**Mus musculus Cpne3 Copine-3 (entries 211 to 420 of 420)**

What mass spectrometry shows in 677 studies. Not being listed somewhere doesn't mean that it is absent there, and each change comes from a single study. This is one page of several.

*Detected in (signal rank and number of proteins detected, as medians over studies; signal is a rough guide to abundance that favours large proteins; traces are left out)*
embryonic stem cells	no. 1700 of 5000 (23 studies, middle half 1400 to 2400)
ML-1 cells	no. 2000 of 7000 (1 study)
pluripotent stem cells	no. 2000 of 7000 (1 study)
rectus femoris muscle	no. 1300 of 2700 (1 study)
4-cell embryo	no. 1500 of 3600 (2 studies, 940 to 2000)
tail tendon	no. 1200 of 2300 (1 study)
NSC-34 cells	no. 1900 of 6300 (1 study)
quadriceps muscle	no. 1600 of 4000 (3 studies, 1200 to 2100)
forepaw	no. 1500 of 3500 (1 study)
immortalized macrophages	no. 1800 of 4900 (1 study)
Hoxb8 progenitor cells	no. 1700 of 4800 (1 study)
small intestine epithelium	no. 1600 of 4200 (2 studies, 1300 to 1900)
neural retina	no. 2000 of 6200 (2 studies, 1800 to 2200)
left atrium	no. 1800 of 5300 (2 studies, 1600 to 2100)
morula	no. 1700 of 4300 (2 studies, 910 to 2400)
late 1-cell embryo	no. 1800 of 5200 (2 studies, 1100 to 2500)
right atrium	no. 1900 of 5500 (2 studies, 1700 to 2100)
heart left ventricle	no. 1800 of 5000 (3 studies, 900 to 2200)
diaphragm	no. 2000 of 6100 (1 study)
BV-2 cells	no. 2000 of 6100 (4 studies, 1300 to 3300)
activated CD4+ T cells	no. 1700 of 4600 (2 studies, 1500 to 1900)
dorsal root ganglion macrophages	no. 1100 of 1900 (1 study)
colon absorptive progenitor cells	no. 1000 of 1600 (1 study)
prostate	no. 1400 of 3100 (2 studies, 1300 to 1500)
kidney cortex	no. 1100 of 1800 (1 study)
preMegE bone marrow progenitors	no. 1700 of 4200 (1 study)
C2C12 myotubes	no. 1600 of 3800 (3 studies, 1400 to 3000)
embryo	no. 1900 of 5400 (2 studies, 1700 to 2100)
Th17 cells	no. 1800 of 4600 (2 studies, 1400 to 2100)
thalamus	no. 2400 of 8800 (1 study)
brain endothelial cells	no. 1600 of 3700 (6 studies, 500 to 2200)
T cells	no. 2000 of 6100 (3 studies, 1300 to 2500)
right ventricle	no. 1900 of 4900 (3 studies, 1400 to 2000)
cancer-associated fibroblasts	no. 2000 of 5500 (1 study)
heart	no. 1700 of 3900 (27 studies, middle half 1500 to 2000)
Pfa1 cells	no. 1700 of 4100 (1 study)
embryonic cerebral cortex	no. 2100 of 6200 (2 studies, 1900 to 2400)
RIL-175 cells	no. 1200 of 1900 (1 study)
cortical GFP-negative cells	no. 1700 of 3900 (2 studies, 1500 to 2000)
triceps brachii muscle	no. 1200 of 2000 (1 study)
back skin	no. 1700 of 3600 (1 study)
soleus muscle	no. 1900 of 4500 (6 studies, 1400 to 2600)
fetal liver HSPCs	no. 1700 of 3800 (1 study)
kidney (Mus musculus with Mouse kidney parvovirus)	no. 1300 of 2100 (1 study)
tendon	no. 1500 of 3000 (2 studies, 1100 to 2000)
mast cells	no. 2300 of 6600 (1 study)
head	no. 2200 of 5800 (1 study)
left ventricle	no. 2000 of 4900 (4 studies, 1400 to 2300)
neocortex	no. 2100 of 5100 (1 study)
AML12 cells	no. 1800 of 3900 (2 studies, 1700 to 1900)
tibialis anterior muscle	no. 1600 of 3000 (1 study)
cerebellum	no. 2400 of 6300 (6 studies, 1900 to 3800)
skeletal muscle	no. 1900 of 3800 (9 studies, middle half 1700 to 1900)
MIN6 cells	no. 2300 of 5600 (2 studies, 1600 to 3100)
osteoclasts	no. 1800 of 3400 (1 study)
J774A.1 cells	no. 2400 of 5900 (1 study)
CGR8 cells	no. 2400 of 6000 (1 study)
midbrain	no. 2300 of 5100 (1 study)
gastrocnemius muscle	no. 2100 of 4100 (3 studies, 1100 to 2300)
muscle	no. 1900 of 3500 (2 studies, 1700 to 2100)
neuroblastoma tumor	no. 3000 of 8200 (2 studies, 2100 to 3800)
retina	no. 2300 of 4600 (8 studies, middle half 1500 to 2500)
naive CD4+ T cells	no. 2100 of 3800 (3 studies, 1200 to 2300)
mIMCD-3 cells	no. 2400 of 5100 (2 studies, 2200 to 2600)
spermatogonia	no. 2900 of 7300 (1 study)
NCU10K cells	no. 2100 of 3600 (1 study)
cortex	no. 2900 of 6700 (1 study)
cortico-hippocampal neurons	no. 2200 of 4000 (1 study)
KPK cells	no. 2200 of 3700 (1 study)
brain	no. 2900 of 6000 (24 studies, middle half 2300 to 3400)
dentate gyrus	no. 2300 of 3800 (2 studies, 1900 to 2700)
testis	no. 3000 of 6600 (6 studies, 1600 to 5200)
Neuro-2a cells	no. 3300 of 7200 (2 studies, 2700 to 3800)
striatum	no. 3300 of 7200 (4 studies, 690 to 4000)
cortical neurons (Mus musculus with West Nile virus)	no. 2700 of 4800 (1 study)
brainstem	no. 2800 of 5000 (2 studies, 2300 to 3300)
hippocampal neurons	no. 3600 of 8000 (1 study)
hippocampus	no. 3200 of 6000 (19 studies, middle half 2700 to 3600)
cortical neurons	no. 3100 of 5500 (5 studies, 1600 to 3800)
round spermatids	no. 3400 of 6100 (2 studies, 3200 to 3600)
E0771 cells	no. 3700 of 6000 (1 study)
nucleus accumbens	no. 3600 of 5400 (1 study)
pancreatic epithelial cells	no. 3700 of 5400 (1 study)
prefrontal cortex	no. 3800 of 5600 (4 studies, 3000 to 4500)
cerebral cortex	no. 4400 of 7000 (5 studies, 2700 to 4700)
hypothalamus	no. 4300 of 6300 (3 studies, 4200 to 4400)
primary neurons	no. 5400 of 9200 (1 study)

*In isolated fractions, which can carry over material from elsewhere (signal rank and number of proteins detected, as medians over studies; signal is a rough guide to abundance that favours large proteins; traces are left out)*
bone marrow neutrophils, neutrophil extracellular traps	no. 100 of 4600 (1 study)
bone marrow neutrophils, neutrophil extracellular traps (Mus musculus with SFTS virus)	no. 140 of 4200 (1 study)
lung, extracellular vesicles	no. 150 of 2600 (1 study)
T-cell blasts, exosomes	no. 250 of 3100 (1 study)
bone marrow, cytoplasm	no. 410 of 7300 (1 study)
MH-S cells, extracellular vesicles	no. 340 of 4300 (1 study)
MC3T3-E1 cells, matrix vesicles	no. 220 of 1600 (1 study)
striatum, synaptosomes	no. 550 of 7800 (1 study)
T-cell blasts, T-cell immunological synaptosomes	no. 400 of 3300 (1 study)
heart left ventricle, soluble fraction	no. 480 of 3800 (1 study)
liver, post-nuclear supernatant	no. 520 of 3800 (1 study)
brain microvessels, microvascular fragments	no. 820 of 9100 (1 study)
embryonic fibroblasts, cytoplasm	no. 390 of 2000 (1 study)
adipocytes, extracellular vesicles	no. 390 of 1800 (1 study)
placenta, extracellular vesicles	no. 350 of 1200 (1 study)
small intestinal epithelial cells, cytosol	no. 760 of 4900 (1 study)
lung, nuclear extract	no. 980 of 7400 (1 study)
mesothelial cells, cytosol	no. 760 of 4200 (1 study)
bone marrow, membranes	no. 1100 of 8500 (1 study)
hepatic stellate cells, cytosol	no. 700 of 3100 (1 study)
frontal cortex, synaptosomes	no. 700 of 3000 (1 study)
liver, extracellular matrix	no. 680 of 2800 (1 study)
brain endothelial cells, extracellular vesicles	no. 920 of 4900 (1 study)
liver, membranes	no. 660 of 2400 (1 study)
liver, cytoplasm	no. 1100 of 6600 (1 study)
pancreas, soluble fraction	no. 960 of 4000 (1 study)
dermal microvascular endothelial cells, extracellular vesicles	no. 880 of 3300 (1 study)
iKras PDAC cells, OOPS organic phase	no. 830 of 2800 (1 study)
retina, membranes	no. 1100 of 4200 (1 study)
liver, nuclear extract	no. 1500 of 6500 (1 study)
gonadal white adipocytes, culture medium	no. 1500 of 6900 (1 study)
stem cells, chromatin	no. 1300 of 4300 (1 study)
embryonic stem cells, chromatin	no. 1700 of 7900 (1 study)
embryonic stem cells, nucleus	no. 1600 of 6700 (1 study)
C2C12 cells, cytoplasm	no. 1800 of 6900 (1 study)

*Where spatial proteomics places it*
cytosol	E14TG2a cells
cytoplasm	liver

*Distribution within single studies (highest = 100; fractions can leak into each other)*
liver 100, kidney 64, brain 27
lung 100, spleen 67, thymus 36, kidney 22
cultured microglia 100, microglia 69, BV-2 cells 40
bone marrow 100, stomach 61, subcutaneous white adipose tissue 59, gonadal adipose tissue 58, down to small intestine 27
sciatic nerve 100, dorsal root ganglion 99, dorsal spinal cord 38, paw skin 37
fractions of neural stem cells: cytosol 100, whole 46, nucleus 7
cerebellum 100, septum 57, tectum 53, olfactory bulb 51, down to hippocampus 34
fractions of 4T1 cells: 2800 g pellet 100, large extracellular vesicles 92, small extracellular vesicles 66, motile vesicles 16, down to blebbisomes 15

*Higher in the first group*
splenic CD23+ B cells from mice, purified and stimulated in vitro; TLR9 ligand added vs none, in wild-type B cells stimulated with anti-IgM and anti-CD40: 1.3x (n=4)
splenic CD23+ B cells from mice, purified and stimulated in vitro; TLR9 ligand added vs none, in Rock1 knockout B cells stimulated with anti-IgM and anti-CD40: 1.3x (n=4)
corpus callosum of mice; lysolecithin lesion at 7 dpi vs no injection: 1.5x (n=4)
corpus callosum of mice; lysolecithin lesion at 14 dpi vs no injection: 1.6x (n=5)
hearts of mice; AAV wild-type Rbm20 vs PBS, in wild-type mice: 1.6x (n=4)
neutrophils differentiated from mouse Hoxb8 cells for 4 days vs mouse Hoxb8 cell-derived progenitors, before differentiation; day 4 neutrophils vs day 0 progenitors, control cells: 9.2x (n=3)
kidney of adult mice; unilateral ureteral obstruction vs sham operation: 3.1x (n=5)
cytoplasmic fraction of livers from 3-month-old C57BL/6 mice; hepatocyte-specific Atg7 knockout vs control: 1.7x
lung of adult male C57BL/6 mice; LPS vs saline control: 1.5x (n=3)
lung tissue of mice; bleomycin vs saline, in Vcan heterozygous mice: 1.8x (n=3)
quiescent primary lung fibroblasts from mice, grown to confluence in culture; 450 mOsm/l medium vs 350 mOsm/l control, both at 37 °C: 1.4x (n=2)
mouse macrophages in culture; Neisseria OMVs (50 µg/mL, 24 h) vs PBS: 1.5x (n=3)
matrix vesicles isolated from extracellular matrix of MC3T3-E1 mouse osteoblast cultures; day 21 vs day 7 of osteogenic differentiation: 1.5x (n=3)
allograft tumors of mouse melanoma cells grown in C57BL/6 mice; Ndufs4 knockout vs non-targeting control: 1.4x (n=4)
purified monocytic myeloid-derived suppressor cells differentiated ex vivo from bone marrow of C57BL/6 mice vs ex vivo differentiated bone marrow-derived myeloid cells of C57BL/6 mice cultured in B16F0-MCSF conditioned medium; monocytic MDSC vs TAM: 2x (n=3)
sorted male germ cells from mouse testis; round spermatids vs late diplotene spermatocytes: 1.6x (n=3)
skin of mice; skin incision vs sham: 2x (n=3)
testes of adult mice; Mov10l1 conditional knockout vs littermate control: 1.9x (n=5)
in vitro polarised CD4+ T cells from spleen and lymph nodes of mice; HDAC1 knockout vs wild type, under classical Th2 polarisation: 1.5x (n=4)

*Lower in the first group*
secreted proteins in concentrated culture supernatant of mouse 9091 pancreatic cancer cells; trametinib plus nintedanib (3 days) vs untreated: 1.7x (n=3)
secreted proteins in concentrated culture supernatant of mouse 9091 pancreatic cancer cells; trametinib plus nintedanib (7 days) vs untreated: 2.6x (n=3)
adipocyte-derived extracellular vesicles from epididymal white adipose tissue of male C57BL/6J mice, isolated by size-exclusion chromatography; obese vs lean mice, SEC-isolated AdEVs: 1.7x (n=4)
B cells purified from lymph nodes of adult C57BL/6 mice; anti-CD40 + IL-4 (40 h) vs naive: 1.5x (n=3)
B cells purified from lymph nodes of adult C57BL/6 mice; anti-IgM + IL-4 (40 h) vs naive: 1.7x (n=3)
blastocysts from C57BL/6J female x PWK/PhJ male mice, cultured in vitro from 8-cell embryos vs full-grown oocytes of C57BL/6J female mice; blastocyst vs full-grown oocyte: 1.7x (n=2)
sorted CD45-intermediate B220-intermediate IgM-negative pro- and pre-B cell precursors from bone marrow of mice; leukemia with heterozygous mutant IL7R vs control pro/pre-B cells: 2.2x (n=3)
decellularized extracellular matrix of colon from mice; DSS colitis day 80 vs healthy: 3.8x (n=5)
EpCAM+ colonic epithelial cells sorted from distal colon of C57BL/6 mice; wild-type C. rodentium-attached cells (6 dpi) vs uninfected: 1.4x (n=3)
EpCAM+ colonic epithelial cells sorted from distal colon of C57BL/6 mice; CRM12 C. rodentium-attached cells (6 dpi) vs uninfected: 1.5x (n=3)
mouse embryonic stem cells (E14TG2a) differentiated towards epiblast-like cells; 48 h of epiblast-like cell induction vs untreated: 1.8x (n=4)
mouse embryonic stem cells (E14TG2a) differentiated towards epiblast-like cells; 72 h of epiblast-like cell induction vs untreated: 1.6x (n=4)
mouse E14Tg2a embryonic stem cells; epiblast-like stem cells (72 h) vs 2iL ground state: 1.8x (n=3)
epiblast-like cells differentiated for 48 h from mouse J1 embryonic stem cells vs naive mouse J1 embryonic stem cells cultured in 2i/LIF; epiblast-like cells (48 h differentiation) vs naive embryonic stem cells, both wild type: 2.1x (n=3)
mouse embryonic stem cell-derived gastruloids; 48 h vs 0 h: 1.7x (n=3)
mouse embryonic stem cell-derived gastruloids; 72 h vs 0 h: 1.6x (n=3)
mouse embryonic stem cell-derived gastruloids; 96 h vs 0 h: 2.1x (n=3)
mouse embryonic stem cell-derived gastruloids; 120 h vs 0 h: 1.7x (n=3)
immortalized mouse macrophages with CRISPR MARCKS knockout; LPS (24 h) vs untreated, in MARCKS knockout cells: 1.6x (n=3)
mitochondria isolated from liver of adult C3H/HeJ mice; DEN-induced tumor vs saline-treated liver: 2x (n=8)
liver of mice; liver-specific Lonp1 knockout vs wild type: 1.6x (n=3)
liver of adult male C57BL/6J mice; Lrrc58 knockdown vs scramble shRNA: 1.3x (n=7)
neocortex lysate of CD-1 mice; E15.5 vs E14: 1.6x (n=3)
mouse NIH-3T3 fibroblasts; valinomycin with oleic acid vs valinomycin alone: quantified only in Valinomycin (n=3)
flow-sorted splenic CD4+ T cells from Plasmodium chabaudi-infected mice at day 6 of infection; activated (CD11a-positive) vs control (CD11a-negative) CD4+ T cells, in wild-type mice: 2.6x (n=3)
flow-sorted splenic CD4+ T cells from Plasmodium chabaudi-infected mice at day 6 of infection; activated (CD11a-positive) vs control (CD11a-negative) CD4+ T cells, in P2rx7 knockout mice: 2.7x (n=3)

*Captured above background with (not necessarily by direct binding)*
anti-GR ChIP pull-downs from mouse embryonic fibroblasts; anti-GR pull-down vs IgG pull-down, in wild-type cells: quantified only in wild-type GR (n=3)
phagosome lumen proximity-labeling pull-downs from immortalized mouse bone marrow-derived macrophages; HRP-coated E. coli phagosome labeling vs unlabeled E. coli control: quantified only in HRP E. coli (n=3)
streptavidin pull-downs from medial forebrain bundle of adult mice with APEX2 expressed in dopaminergic neurons; APEX2 labeling vs APEX2-negative control: 2.6x (n=4)
streptavidin pull-downs from plantar paw skin of adult mice fed biotin water; Advillin-Cre TurboID vs Cre-negative control, both given biotin water: 2.2x (n=9)

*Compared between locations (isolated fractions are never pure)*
Mus musculus 4T1 cells; big EVs vs small EVs: 7.1x lower (n=3)
extracellular vesicles from mouse 4T1 breast cancer cells; MoVes vs small EVs: 3.5x lower (n=3)
extracellular vesicles from mouse 4T1 breast cancer cells; MoVes vs large EVs: 6.4x lower (n=3)
Mus musculus; brain capillary fraction vs whole brain lysate: 4.9x higher (n=4)
Mus musculus; isolated brain endothelial cells vs full brain tissue: 26x higher (n=4)
Mus musculus; cerebellum vs frontal cortex: 2.5x higher (n=8)
Mus musculus; dorsal spinal cord vs dorsal root ganglia: 2.5x lower (n=6)
Mus musculus; kidney vs brain: 2.4x higher (n=2)
Mus musculus nuclear extract; kidney vs liver, ZT4: 2.6x lower (n=3)
Mus musculus nuclear extract; kidney vs liver, ZT7: 3.3x lower (n=3)
Mus musculus; abscess vs cortex, 4 days post infection: 4.2x higher (n=3)
Mus musculus; liver vs brain: 3.7x higher (n=2)
Mus musculus; liver vs brain: 1.6x higher (n=2)
Mus musculus; lung vs kidney: 3.8x higher (n=3)
Mus musculus nuclear extract; lung vs liver, ZT7: 1.7x higher (n=3)
Mus musculus; mesangial cells vs endothelial cells: 1.7x higher (n=5)
mouse neural stem cells; nucleus vs whole cell input: 6.7x lower (n=4)
mouse neural stem cells; nucleus vs cytosol: 15x lower (n=4)
Mus musculus; pDC vs cDC2: 1.6x higher (n=4)
Mus musculus; podocytes vs endothelial cells: 1.5x higher (n=5)
Mus musculus; preCFU-E vs preMegE, both wild type: 4.2x lower (n=3)
Mus musculus; outer nuclear layer vs photoreceptor segments, in control mice: 1.9x higher (n=6)
Mus musculus; epithelial cell-enriched fraction vs whole jejunum tissue: 2x lower (n=9)
Mus musculus T-cell blasts; TIS vs parental cell lysate: 6.5x higher (n=3)
Mus musculus T-cell blasts; exosomes vs parental cell lysate: 19x higher (n=3)
Mus musculus T-cell blasts; TIS vs parental cell lysate: 8.2x higher (n=3)
Mus musculus T-cell blasts; exosomes vs parental cell lysate: 15x higher (n=3)
Mus musculus; thymus vs spleen: 2.1x lower (n=3)

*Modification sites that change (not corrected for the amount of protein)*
Y392 phosphotyrosine (Q8BT60): mouse NMuMG mammary epithelial cells stably expressing the indicated construct; Fgfr2 lacking exon 18 vs full-length Fgfr2: 2.6x lower (n=3)